## Normetanephrine

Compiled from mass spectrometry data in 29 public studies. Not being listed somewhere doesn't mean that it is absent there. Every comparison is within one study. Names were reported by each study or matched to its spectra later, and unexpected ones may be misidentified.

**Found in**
• blood serum (Homo sapiens)  6 studies
• blood plasma (Homo sapiens)  3 studies
• feces (Homo sapiens)  3 studies
• urine (Homo sapiens)  2 studies
• blood serum (Mus musculus)  2 studies
• L1 larva (Caenorhabditis elegans)  1 study
• larva (Danio rerio)  1 study
• pancreas (Homo sapiens)  1 study
• scalp (Homo sapiens)  1 study
• melanoma cells (Homo sapiens)  1 study
• xenograft tumor (Homo sapiens with Mus musculus)  1 study
• blood (Homo sapiens)  1 study
• amniotic fluid (Homo sapiens)  1 study
• liver (Mus musculus)  1 study
• feces (Mus musculus)  1 study
• blood plasma (Rattus norvegicus)  1 study

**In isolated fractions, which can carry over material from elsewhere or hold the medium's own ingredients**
• neural progenitor cells, culture medium (Homo sapiens)  1 study
• reactor water, culture medium (microbial community)  1 study

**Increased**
• gestational diabetes vs healthy pregnancy — blood plasma of pregnant women — 1.9× (n=20)
• chronic 5% CCl4 vs olive oil control — serum of adult mice — 1.6× (n=6)
• chronic 10% CCl4 vs olive oil control — serum of adult mice — 2.3× (n=6)
• acute 1% CCl4 (single dose) vs olive oil control — serum of adult mice — 2.1× (n=6)
• acute 5% CCl4 (single dose) vs olive oil control — serum of adult mice — 1.8× (n=6)

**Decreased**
• Crohn's disease vs healthy controls — human feces — 1.9× (n=27)
• ndufs2-/- vs wild type — whole 7-day-old zebrafish larvae — 4.5× (n=3)